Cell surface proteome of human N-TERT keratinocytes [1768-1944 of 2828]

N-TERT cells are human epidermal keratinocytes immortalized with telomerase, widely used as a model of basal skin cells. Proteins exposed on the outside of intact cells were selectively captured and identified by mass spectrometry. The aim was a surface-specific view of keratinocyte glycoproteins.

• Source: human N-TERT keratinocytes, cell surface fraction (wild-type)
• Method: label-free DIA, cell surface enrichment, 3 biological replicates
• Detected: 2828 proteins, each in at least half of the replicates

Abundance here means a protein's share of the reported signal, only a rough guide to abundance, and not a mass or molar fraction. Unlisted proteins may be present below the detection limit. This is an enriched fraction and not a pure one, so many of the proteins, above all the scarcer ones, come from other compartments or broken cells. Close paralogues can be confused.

{"rank": 1768, "symbol": "RANBP6", "amount (ppm)": 29, "found_in": "3/3", "usual_location": "cytoplasm and nucleus"}
{"rank": 1769, "symbol": "FAR1", "amount (ppm)": 29, "found_in": "3/3", "usual_location": "peroxisome"}
{"rank": 1770, "symbol": "PORCN", "amount (ppm)": 29, "found_in": "2/3", "usual_location": "endoplasmic reticulum"}
{"rank": 1771, "symbol": "FAM171A1", "amount (ppm)": 29, "found_in": "2/3", "usual_location": "cell membrane"}
{"rank": 1772, "symbol": "PSMC3", "amount (ppm)": 29, "found_in": "3/3", "usual_location": "cytoplasm and nucleus"}
{"rank": 1773, "symbol": "WBP2", "amount (ppm)": 29, "found_in": "3/3", "usual_location": "cytoplasm and nucleus"}
{"rank": 1774, "symbol": "HTT", "amount (ppm)": 29, "found_in": "3/3", "usual_location": "cytoplasm and nucleus"}
{"rank": 1775, "symbol": "UGP2", "amount (ppm)": 29, "found_in": "3/3", "usual_location": "cytoplasm"}
{"rank": 1776, "symbol": "SLC27A3", "amount (ppm)": 29, "found_in": "3/3", "usual_location": "mitochondrion"}
{"rank": 1777, "symbol": "SLC12A9", "amount (ppm)": 29, "found_in": "3/3", "usual_location": "cell membrane and lysosome"}
{"rank": 1778, "symbol": "SLC27A1", "amount (ppm)": 29, "found_in": "3/3", "usual_location": "cell membrane and endomembrane system"}
{"rank": 1779, "symbol": "TRIP11", "amount (ppm)": 29, "found_in": "3/3", "usual_location": "Golgi and cytoplasm"}
{"rank": 1780, "symbol": "EPS15", "amount (ppm)": 29, "found_in": "3/3", "usual_location": "cytoplasm and cell membrane"}
{"rank": 1781, "symbol": "WDR81", "amount (ppm)": 29, "found_in": "3/3", "usual_location": "early endosome membrane and late endosome membrane"}
{"rank": 1782, "symbol": "VPS11", "amount (ppm)": 29, "found_in": "3/3", "usual_location": "endosome and late endosome membrane"}
{"rank": 1783, "symbol": "TMED2", "amount (ppm)": 29, "found_in": "3/3", "usual_location": "cytoplasmic vesicle membrane and cytoplasmic vesicle"}
{"rank": 1784, "symbol": "TIMM44", "amount (ppm)": 29, "found_in": "3/3", "usual_location": "mitochondrion"}
{"rank": 1785, "symbol": "RAP2B", "amount (ppm)": 28, "found_in": "3/3", "usual_location": "recycling endosome membrane"}
{"rank": 1786, "symbol": "TOR1B", "amount (ppm)": 28, "found_in": "3/3", "usual_location": "endoplasmic reticulum and nucleus"}
{"rank": 1787, "symbol": "PSMD1", "amount (ppm)": 28, "found_in": "3/3", "usual_location": ""}
{"rank": 1788, "symbol": "ATP6V1G1", "amount (ppm)": 28, "found_in": "3/3", "usual_location": "apical cell membrane"}
{"rank": 1789, "symbol": "STON2", "amount (ppm)": 28, "found_in": "3/3", "usual_location": "cytoplasm and membrane"}
{"rank": 1790, "symbol": "ECI1", "amount (ppm)": 28, "found_in": "3/3", "usual_location": "mitochondrion"}
{"rank": 1791, "symbol": "HSPA4L", "amount (ppm)": 28, "found_in": "3/3", "usual_location": "cytoplasm and nucleus"}
{"rank": 1792, "symbol": "SKP1", "amount (ppm)": 28, "found_in": "3/3", "usual_location": ""}
{"rank": 1793, "symbol": "DECR2", "amount (ppm)": 28, "found_in": "3/3", "usual_location": "peroxisome"}
{"rank": 1794, "symbol": "SEPTIN6/SEPTIN8/SEPTIN11", "amount (ppm)": 28, "found_in": "3/3", "usual_location": "cytoplasm and cytoskeleton"}
{"rank": 1795, "symbol": "PYCR1", "amount (ppm)": 28, "found_in": "3/3", "usual_location": "mitochondrion"}
{"rank": 1796, "symbol": "DSG1", "amount (ppm)": 28, "found_in": "3/3", "usual_location": "cell membrane and cell junction"}
{"rank": 1797, "symbol": "SLC33A1", "amount (ppm)": 28, "found_in": "3/3", "usual_location": "endoplasmic reticulum"}
{"rank": 1798, "symbol": "DUT", "amount (ppm)": 28, "found_in": "3/3", "usual_location": "nucleus and mitochondrion"}
{"rank": 1799, "symbol": "IMMT", "amount (ppm)": 28, "found_in": "3/3", "usual_location": "mitochondrion"}
{"rank": 1800, "symbol": "CPA4", "amount (ppm)": 28, "found_in": "3/3", "usual_location": "secreted"}
{"rank": 1801, "symbol": "RPS15A", "amount (ppm)": 28, "found_in": "3/3", "usual_location": "cytoplasm and nucleus"}
{"rank": 1802, "symbol": "PPFIBP1", "amount (ppm)": 28, "found_in": "3/3", "usual_location": "cytoplasm and cell cortex"}
{"rank": 1803, "symbol": "SF3B2", "amount (ppm)": 28, "found_in": "3/3", "usual_location": "nucleus"}
{"rank": 1804, "symbol": "SLK", "amount (ppm)": 28, "found_in": "3/3", "usual_location": "cytoplasm"}
{"rank": 1805, "symbol": "EPPK1", "amount (ppm)": 28, "found_in": "3/3", "usual_location": "cytoplasm and cytoskeleton"}
{"rank": 1806, "symbol": "VPS45", "amount (ppm)": 28, "found_in": "3/3", "usual_location": "Golgi and endosome membrane"}
{"rank": 1807, "symbol": "CDK5", "amount (ppm)": 28, "found_in": "3/3", "usual_location": "cytoplasm and nucleus"}
{"rank": 1808, "symbol": "CLUH", "amount (ppm)": 28, "found_in": "3/3", "usual_location": "cytoplasm and cytoplasmic granule"}
{"rank": 1809, "symbol": "EHD2", "amount (ppm)": 28, "found_in": "3/3", "usual_location": "cell membrane and membrane"}
{"rank": 1810, "symbol": "RPS3A", "amount (ppm)": 28, "found_in": "3/3", "usual_location": "cytoplasm and nucleus"}
{"rank": 1811, "symbol": "PRPF8", "amount (ppm)": 28, "found_in": "3/3", "usual_location": "nucleus"}
{"rank": 1812, "symbol": "NOTCH3", "amount (ppm)": 28, "found_in": "2/3", "usual_location": "cell membrane and nucleus"}
{"rank": 1813, "symbol": "RAB12", "amount (ppm)": 28, "found_in": "3/3", "usual_location": "recycling endosome membrane and lysosome"}
{"rank": 1814, "symbol": "SIL1", "amount (ppm)": 28, "found_in": "2/3", "usual_location": "endoplasmic reticulum"}
{"rank": 1815, "symbol": "NUDT19", "amount (ppm)": 28, "found_in": "3/3", "usual_location": "peroxisome"}
{"rank": 1816, "symbol": "GGT7", "amount (ppm)": 28, "found_in": "3/3", "usual_location": "membrane"}
{"rank": 1817, "symbol": "TRMT10C", "amount (ppm)": 28, "found_in": "3/3", "usual_location": "mitochondrion"}
{"rank": 1818, "symbol": "TM7SF3", "amount (ppm)": 28, "found_in": "3/3", "usual_location": "cell membrane"}
{"rank": 1819, "symbol": "C6orf132", "amount (ppm)": 28, "found_in": "3/3", "usual_location": ""}
{"rank": 1820, "symbol": "NT5DC1", "amount (ppm)": 28, "found_in": "3/3", "usual_location": ""}
{"rank": 1821, "symbol": "EIF6", "amount (ppm)": 28, "found_in": "3/3", "usual_location": "cytoplasm and nucleus"}
{"rank": 1822, "symbol": "MAIP1", "amount (ppm)": 27, "found_in": "3/3", "usual_location": "mitochondrion"}
{"rank": 1823, "symbol": "GDAP1", "amount (ppm)": 27, "found_in": "3/3", "usual_location": "mitochondrion and cytoplasm"}
{"rank": 1824, "symbol": "RUSF1", "amount (ppm)": 27, "found_in": "3/3", "usual_location": "membrane"}
{"rank": 1825, "symbol": "SF3B3", "amount (ppm)": 27, "found_in": "3/3", "usual_location": "nucleus"}
{"rank": 1826, "symbol": "HEPHL1", "amount (ppm)": 27, "found_in": "2/3", "usual_location": "membrane"}
{"rank": 1827, "symbol": "NECAP2", "amount (ppm)": 27, "found_in": "3/3", "usual_location": "cytoplasmic vesicle and clathrin-coated vesicle membrane"}
{"rank": 1828, "symbol": "ARPC3", "amount (ppm)": 27, "found_in": "3/3", "usual_location": "cytoplasm and cytoskeleton"}
{"rank": 1829, "symbol": "ATIC", "amount (ppm)": 27, "found_in": "3/3", "usual_location": "cytoplasm and cytosol"}
{"rank": 1830, "symbol": "RPS4X", "amount (ppm)": 27, "found_in": "3/3", "usual_location": "cytoplasm and nucleus"}
{"rank": 1831, "symbol": "TOMM22", "amount (ppm)": 27, "found_in": "3/3", "usual_location": "mitochondrion"}
{"rank": 1832, "symbol": "DLAT", "amount (ppm)": 27, "found_in": "3/3", "usual_location": "mitochondrion"}
{"rank": 1833, "symbol": "CHMP6", "amount (ppm)": 27, "found_in": "3/3", "usual_location": "endomembrane system and endosome membrane"}
{"rank": 1834, "symbol": "SRRM1", "amount (ppm)": 27, "found_in": "3/3", "usual_location": "nucleus"}
{"rank": 1835, "symbol": "UPF1", "amount (ppm)": 27, "found_in": "3/3", "usual_location": "cytoplasm and p-body"}
{"rank": 1836, "symbol": "ETF1", "amount (ppm)": 27, "found_in": "3/3", "usual_location": "cytoplasm"}
{"rank": 1837, "symbol": "TMEM79", "amount (ppm)": 27, "found_in": "3/3", "usual_location": "lysosome and Golgi"}
{"rank": 1838, "symbol": "RBM10", "amount (ppm)": 27, "found_in": "3/3", "usual_location": "nucleus"}
{"rank": 1839, "symbol": "MBOAT2", "amount (ppm)": 27, "found_in": "3/3", "usual_location": "endoplasmic reticulum"}
{"rank": 1840, "symbol": "PARP1", "amount (ppm)": 27, "found_in": "3/3", "usual_location": "chromosome and nucleus"}
{"rank": 1841, "symbol": "DDX60", "amount (ppm)": 27, "found_in": "3/3", "usual_location": "cytoplasm"}
{"rank": 1842, "symbol": "RBM12", "amount (ppm)": 27, "found_in": "2/3", "usual_location": "nucleus"}
{"rank": 1843, "symbol": "EFTUD2", "amount (ppm)": 27, "found_in": "3/3", "usual_location": "nucleus"}
{"rank": 1844, "symbol": "CYC1", "amount (ppm)": 27, "found_in": "3/3", "usual_location": "mitochondrion"}
{"rank": 1845, "symbol": "ZFP36L2", "amount (ppm)": 27, "found_in": "3/3", "usual_location": "nucleus and cytoplasm"}
{"rank": 1846, "symbol": "IPO5", "amount (ppm)": 26, "found_in": "3/3", "usual_location": "cytoplasm and nucleus"}
{"rank": 1847, "symbol": "IGFBP2", "amount (ppm)": 26, "found_in": "3/3", "usual_location": "secreted"}
{"rank": 1848, "symbol": "LTBP1", "amount (ppm)": 26, "found_in": "3/3", "usual_location": "secreted and extracellular space"}
{"rank": 1849, "symbol": "CERS2", "amount (ppm)": 26, "found_in": "3/3", "usual_location": "endoplasmic reticulum"}
{"rank": 1850, "symbol": "WNK1", "amount (ppm)": 26, "found_in": "3/3", "usual_location": "cytoplasm and nucleus"}
{"rank": 1851, "symbol": "ADGRE5", "amount (ppm)": 26, "found_in": "3/3", "usual_location": "cell membrane and secreted"}
{"rank": 1852, "symbol": "RER1", "amount (ppm)": 26, "found_in": "3/3", "usual_location": "Golgi"}
{"rank": 1853, "symbol": "ADCY3", "amount (ppm)": 26, "found_in": "3/3", "usual_location": "cell membrane and cytoplasm"}
{"rank": 1854, "symbol": "ATP6V1E1", "amount (ppm)": 26, "found_in": "3/3", "usual_location": "apical cell membrane and cytoplasmic vesicle"}
{"rank": 1855, "symbol": "SNX1", "amount (ppm)": 26, "found_in": "3/3", "usual_location": "endosome membrane and Golgi"}
{"rank": 1856, "symbol": "USP4/USP15", "amount (ppm)": 26, "found_in": "3/3", "usual_location": "cytoplasm and nucleus"}
{"rank": 1857, "symbol": "ABHD12", "amount (ppm)": 26, "found_in": "3/3", "usual_location": "endoplasmic reticulum"}
{"rank": 1858, "symbol": "TMEM63A", "amount (ppm)": 26, "found_in": "3/3", "usual_location": "lysosome and early endosome membrane"}
{"rank": 1859, "symbol": "ASCC2", "amount (ppm)": 26, "found_in": "3/3", "usual_location": "nucleus"}
{"rank": 1860, "symbol": "PDPR", "amount (ppm)": 26, "found_in": "3/3", "usual_location": "mitochondrion"}
{"rank": 1861, "symbol": "EREG", "amount (ppm)": 26, "found_in": "2/3", "usual_location": "secreted and extracellular space"}
{"rank": 1862, "symbol": "SNRPD2", "amount (ppm)": 26, "found_in": "3/3", "usual_location": "cytoplasm and cytosol"}
{"rank": 1863, "symbol": "PSMD14", "amount (ppm)": 26, "found_in": "3/3", "usual_location": ""}
{"rank": 1864, "symbol": "LDAH", "amount (ppm)": 26, "found_in": "3/3", "usual_location": "lipid droplet and endoplasmic reticulum"}
{"rank": 1865, "symbol": "ABCA7", "amount (ppm)": 26, "found_in": "3/3", "usual_location": "cell membrane and Golgi"}
{"rank": 1866, "symbol": "CDKN1A", "amount (ppm)": 26, "found_in": "2/3", "usual_location": "cytoplasm and nucleus"}
{"rank": 1867, "symbol": "NUP88", "amount (ppm)": 26, "found_in": "3/3", "usual_location": "nucleus and nuclear pore complex"}
{"rank": 1868, "symbol": "ANKRD17/ANKHD1", "amount (ppm)": 26, "found_in": "3/3", "usual_location": "cytoplasm and nucleus"}
{"rank": 1869, "symbol": "FDPS", "amount (ppm)": 26, "found_in": "3/3", "usual_location": "cytoplasm"}
{"rank": 1870, "symbol": "SORBS3", "amount (ppm)": 26, "found_in": "3/3", "usual_location": "cell junction and cytoplasm"}
{"rank": 1871, "symbol": "MGAT2", "amount (ppm)": 26, "found_in": "3/3", "usual_location": "Golgi"}
{"rank": 1872, "symbol": "RPL12", "amount (ppm)": 26, "found_in": "3/3", "usual_location": "cytoplasm"}
{"rank": 1873, "symbol": "DECR1", "amount (ppm)": 26, "found_in": "3/3", "usual_location": "mitochondrion"}
{"rank": 1874, "symbol": "MTA2", "amount (ppm)": 26, "found_in": "3/3", "usual_location": "nucleus"}
{"rank": 1875, "symbol": "ADCY9", "amount (ppm)": 26, "found_in": "3/3", "usual_location": "cell membrane"}
{"rank": 1876, "symbol": "WDR1", "amount (ppm)": 26, "found_in": "3/3", "usual_location": "cytoplasm and cytoskeleton"}
{"rank": 1877, "symbol": "PRRC2C", "amount (ppm)": 26, "found_in": "3/3", "usual_location": "cytoplasm and stress granule"}
{"rank": 1878, "symbol": "LPP", "amount (ppm)": 26, "found_in": "3/3", "usual_location": "nucleus and cytoplasm"}
{"rank": 1879, "symbol": "IDH3G", "amount (ppm)": 26, "found_in": "3/3", "usual_location": "mitochondrion"}
{"rank": 1880, "symbol": "WFS1", "amount (ppm)": 26, "found_in": "3/3", "usual_location": "endoplasmic reticulum and cytoplasmic vesicle"}
{"rank": 1881, "symbol": "PDZD8", "amount (ppm)": 26, "found_in": "3/3", "usual_location": "endoplasmic reticulum"}
{"rank": 1882, "symbol": "LIPG", "amount (ppm)": 26, "found_in": "3/3", "usual_location": "secreted"}
{"rank": 1883, "symbol": "VPS35", "amount (ppm)": 26, "found_in": "3/3", "usual_location": "cytoplasm and membrane"}
{"rank": 1884, "symbol": "TBC1D9B", "amount (ppm)": 26, "found_in": "3/3", "usual_location": "membrane"}
{"rank": 1885, "symbol": "ZDHHC6", "amount (ppm)": 26, "found_in": "3/3", "usual_location": "endoplasmic reticulum"}
{"rank": 1886, "symbol": "IL27RA", "amount (ppm)": 26, "found_in": "3/3", "usual_location": "membrane"}
{"rank": 1887, "symbol": "DMD", "amount (ppm)": 26, "found_in": "3/3", "usual_location": "cell membrane and sarcolemma"}
{"rank": 1888, "symbol": "TPD52L2", "amount (ppm)": 25, "found_in": "3/3", "usual_location": ""}
{"rank": 1889, "symbol": "NLGN2", "amount (ppm)": 25, "found_in": "3/3", "usual_location": "cell membrane and postsynaptic cell membrane"}
{"rank": 1890, "symbol": "IFNAR2", "amount (ppm)": 25, "found_in": "3/3", "usual_location": "cell membrane and secreted"}
{"rank": 1891, "symbol": "TXNL1", "amount (ppm)": 25, "found_in": "3/3", "usual_location": "cytoplasm and nucleus"}
{"rank": 1892, "symbol": "DAPK3", "amount (ppm)": 25, "found_in": "3/3", "usual_location": "nucleus and pml body"}
{"rank": 1893, "symbol": "Q6ZSR9", "amount (ppm)": 25, "found_in": "3/3", "usual_location": ""}
{"rank": 1894, "symbol": "GDE1", "amount (ppm)": 25, "found_in": "3/3", "usual_location": "cell membrane and cytoplasmic vesicle membrane"}
{"rank": 1895, "symbol": "TRHDE", "amount (ppm)": 25, "found_in": "3/3", "usual_location": "membrane"}
{"rank": 1896, "symbol": "GFER", "amount (ppm)": 25, "found_in": "3/3", "usual_location": "mitochondrion and cytoplasm"}
{"rank": 1897, "symbol": "ATP9B", "amount (ppm)": 25, "found_in": "3/3", "usual_location": "Golgi"}
{"rank": 1898, "symbol": "STRN3", "amount (ppm)": 25, "found_in": "3/3", "usual_location": "cytoplasm and membrane"}
{"rank": 1899, "symbol": "PNPT1", "amount (ppm)": 25, "found_in": "3/3", "usual_location": "cytoplasm and mitochondrion"}
{"rank": 1900, "symbol": "HK2", "amount (ppm)": 25, "found_in": "3/3", "usual_location": "mitochondrion and cytoplasm"}
{"rank": 1901, "symbol": "MOB1B/MOB1A", "amount (ppm)": 25, "found_in": "3/3", "usual_location": "cytoplasm and nucleus"}
{"rank": 1902, "symbol": "AGL", "amount (ppm)": 25, "found_in": "3/3", "usual_location": "cytoplasm"}
{"rank": 1903, "symbol": "EVC2", "amount (ppm)": 25, "found_in": "3/3", "usual_location": "cell membrane and cytoplasm"}
{"rank": 1904, "symbol": "GLIPR2", "amount (ppm)": 25, "found_in": "3/3", "usual_location": "Golgi"}
{"rank": 1905, "symbol": "PSMD9", "amount (ppm)": 25, "found_in": "3/3", "usual_location": ""}
{"rank": 1906, "symbol": "CNPY3", "amount (ppm)": 25, "found_in": "3/3", "usual_location": "endoplasmic reticulum"}
{"rank": 1907, "symbol": "EIF2AK3", "amount (ppm)": 25, "found_in": "3/3", "usual_location": "endoplasmic reticulum"}
{"rank": 1908, "symbol": "HNRNPL", "amount (ppm)": 25, "found_in": "3/3", "usual_location": "nucleus and nucleoplasm"}
{"rank": 1909, "symbol": "ATP10D", "amount (ppm)": 25, "found_in": "3/3", "usual_location": "cell membrane and endoplasmic reticulum"}
{"rank": 1910, "symbol": "EPB41L2", "amount (ppm)": 25, "found_in": "3/3", "usual_location": "cytoplasm and cytoskeleton"}
{"rank": 1911, "symbol": "NSUN2", "amount (ppm)": 25, "found_in": "3/3", "usual_location": "nucleus and nucleolus"}
{"rank": 1912, "symbol": "CCN2", "amount (ppm)": 25, "found_in": "3/3", "usual_location": "secreted and extracellular space"}
{"rank": 1913, "symbol": "PTGES2", "amount (ppm)": 25, "found_in": "3/3", "usual_location": "Golgi and cytoplasm"}
{"rank": 1914, "symbol": "PXN", "amount (ppm)": 25, "found_in": "3/3", "usual_location": "cytoplasm and cytoskeleton"}
{"rank": 1915, "symbol": "SRI", "amount (ppm)": 25, "found_in": "2/3", "usual_location": "cytoplasm and sarcoplasmic reticulum membrane"}
{"rank": 1916, "symbol": "API5", "amount (ppm)": 25, "found_in": "3/3", "usual_location": "nucleus and cytoplasm"}
{"rank": 1917, "symbol": "RAD23B", "amount (ppm)": 25, "found_in": "3/3", "usual_location": "nucleus and cytoplasm"}
{"rank": 1918, "symbol": "GPAT4", "amount (ppm)": 25, "found_in": "3/3", "usual_location": "endoplasmic reticulum"}
{"rank": 1919, "symbol": "CNTNAP1", "amount (ppm)": 25, "found_in": "3/3", "usual_location": "membrane and cell junction"}
{"rank": 1920, "symbol": "UQCRH", "amount (ppm)": 25, "found_in": "3/3", "usual_location": "mitochondrion"}
{"rank": 1921, "symbol": "LRRC8E", "amount (ppm)": 25, "found_in": "3/3", "usual_location": "cell membrane and endoplasmic reticulum"}
{"rank": 1922, "symbol": "EVPL", "amount (ppm)": 25, "found_in": "3/3", "usual_location": "cell junction and desmosome"}
{"rank": 1923, "symbol": "LRRFIP1", "amount (ppm)": 25, "found_in": "3/3", "usual_location": "nucleus and cytoplasm"}
{"rank": 1924, "symbol": "OAS3", "amount (ppm)": 25, "found_in": "3/3", "usual_location": "cytoplasm and nucleus"}
{"rank": 1925, "symbol": "PHLDB1", "amount (ppm)": 25, "found_in": "3/3", "usual_location": ""}
{"rank": 1926, "symbol": "MXRA5", "amount (ppm)": 24, "found_in": "3/3", "usual_location": "secreted"}
{"rank": 1927, "symbol": "GRWD1", "amount (ppm)": 24, "found_in": "3/3", "usual_location": "nucleus and nucleolus"}
{"rank": 1928, "symbol": "NEDD4L", "amount (ppm)": 24, "found_in": "3/3", "usual_location": "cytoplasm and Golgi"}
{"rank": 1929, "symbol": "TSPAN9", "amount (ppm)": 24, "found_in": "3/3", "usual_location": "membrane"}
{"rank": 1930, "symbol": "DAZAP1", "amount (ppm)": 24, "found_in": "3/3", "usual_location": "cytoplasm and nucleus"}
{"rank": 1931, "symbol": "IVNS1ABP", "amount (ppm)": 24, "found_in": "2/3", "usual_location": "cytoplasm and cytoskeleton"}
{"rank": 1932, "symbol": "ZW10", "amount (ppm)": 24, "found_in": "3/3", "usual_location": "cytoplasm and endoplasmic reticulum"}
{"rank": 1933, "symbol": "IK", "amount (ppm)": 24, "found_in": "3/3", "usual_location": "nucleus and nucleoplasm"}
{"rank": 1934, "symbol": "CSNK2A1", "amount (ppm)": 24, "found_in": "3/3", "usual_location": "nucleus"}
{"rank": 1935, "symbol": "HSD17B8", "amount (ppm)": 24, "found_in": "3/3", "usual_location": "mitochondrion"}
{"rank": 1936, "symbol": "WDR77", "amount (ppm)": 24, "found_in": "3/3", "usual_location": "nucleus and cytoplasm"}
{"rank": 1937, "symbol": "AAK1", "amount (ppm)": 24, "found_in": "3/3", "usual_location": "cell membrane and membrane"}
{"rank": 1938, "symbol": "C1orf159", "amount (ppm)": 24, "found_in": "3/3", "usual_location": "membrane"}
{"rank": 1939, "symbol": "PSMD7", "amount (ppm)": 24, "found_in": "3/3", "usual_location": ""}
{"rank": 1940, "symbol": "DNAJC5", "amount (ppm)": 24, "found_in": "3/3", "usual_location": "cytoplasm and cytosol"}
{"rank": 1941, "symbol": "EMC4", "amount (ppm)": 24, "found_in": "3/3", "usual_location": "endoplasmic reticulum"}
{"rank": 1942, "symbol": "CLIP1", "amount (ppm)": 24, "found_in": "3/3", "usual_location": "cytoplasm and cytoskeleton"}
{"rank": 1943, "symbol": "KLC1", "amount (ppm)": 24, "found_in": "3/3", "usual_location": "cell projection and growth cone"}
{"rank": 1944, "symbol": "PTPRJ", "amount (ppm)": 24, "found_in": "3/3", "usual_location": "cell membrane and cell projection"}